Plasmodium falciparum PF3D7_1206800 Uncharacterized protein

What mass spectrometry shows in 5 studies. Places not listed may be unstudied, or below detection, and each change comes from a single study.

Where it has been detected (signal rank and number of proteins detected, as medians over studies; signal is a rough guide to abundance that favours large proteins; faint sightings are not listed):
* cultured cells	rank 810 of 3800 (2 studies, 340 to 1300)
* asexual blood stage (Plasmodium falciparum with Homo sapiens)	rank 1200 of 5900 (1 study)
* stage V gametocytes	rank 950 of 2300 (1 study)
* gametocytes	rank 1400 of 4300 (1 study)
* cultured cells (Plasmodium falciparum with Homo sapiens)	rank 1700 of 2600 (1 study)